**Sec14l3 (SEC14-like 3 (S. cerevisiae)) in Mus musculus [Q5SQ27]**

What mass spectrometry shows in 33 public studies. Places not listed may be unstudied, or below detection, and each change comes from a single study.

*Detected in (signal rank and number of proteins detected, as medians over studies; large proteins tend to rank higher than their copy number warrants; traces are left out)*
lung | no. 47 of 5800 (13 studies, middle half 41 to 130)
alveolar type 2 cells | no. 53 of 3700 (1 study)
type II pneumocytes | no. 77 of 1600 (1 study)
bronchoalveolar lavage fluid | no. 41 of 250 (2 studies, 39 to 43)
lung neutrophils | no. 1200 of 4000 (2 studies, 500 to 1900)
pulmonary artery smooth muscle cells | no. 1500 of 2200 (1 study)
olfactory bulb | no. 2400 of 4800 (2 studies, 980 to 3900)
kidney | no. 3000 of 6600 (3 studies, 2800 to 3100)
heart | no. 2800 of 4600 (2 studies, 2300 to 3200)
striatum | no. 3600 of 7200 (2 studies)
hypothalamus | no. 3500 of 6300 (1 study)
heart left ventricle | no. 3200 of 5100 (1 study)
hippocampus | no. 4800 of 7500 (2 studies, 3800 to 5900)

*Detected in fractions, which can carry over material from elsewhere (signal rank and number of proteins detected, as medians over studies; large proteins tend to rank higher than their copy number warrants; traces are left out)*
lung, nuclear extract | no. 59 of 7400 (1 study)
lung, soluble fraction | no. 32 of 1900 (1 study)
bronchoalveolar lavage fluid, extracellular vesicles | no. 16 of 220 (1 study)
lung, insoluble fraction | no. 52 of 2000 (1 study)
lung, integral membranes | no. 170 of 2200 (1 study)

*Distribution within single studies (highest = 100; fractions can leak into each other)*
lung 100, kidney 18
striatum 100, hippocampus 84, olfactory bulb 79, tectum 55, down to septum 43

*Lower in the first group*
liver-specific Uox knockout vs control — kidney of mice with hepatocyte-specific Uox deletion and control mice — 2.9-fold (n=6)
bleomycin vs saline, in Vcan heterozygous mice — lung tissue of mice — 1.7-fold (n=3)
8F mini-oocytes (day 21) vs in vivo fully grown oocytes — oocyte-like cells (mini-oocytes) induced in culture from mouse embryonic stem cells vs fully grown oocytes collected from ovaries of mice — 2.6-fold (n=3)

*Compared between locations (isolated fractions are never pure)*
lung vs liver, ZT7 — Mus musculus nuclear extract — 3.5-fold higher (n=3)